**ZBTB42 Zinc finger and BTB domain-containing protein 42, Homo sapiens [B2RXF5]**

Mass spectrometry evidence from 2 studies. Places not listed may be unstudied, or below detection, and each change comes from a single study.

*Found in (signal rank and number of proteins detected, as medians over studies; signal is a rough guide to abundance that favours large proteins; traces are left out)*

- cortical plate	#1100 of 2600 (1 study)
- MDA-MB-231 cells	#4400 of 7000 (1 study)
- T47D cells	#4500 of 6900 (1 study)

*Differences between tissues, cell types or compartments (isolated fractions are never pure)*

- cortical plate vs ventricular zone, in microdissected layers of human developing neocortex: 14x higher (n=4, technical repeats)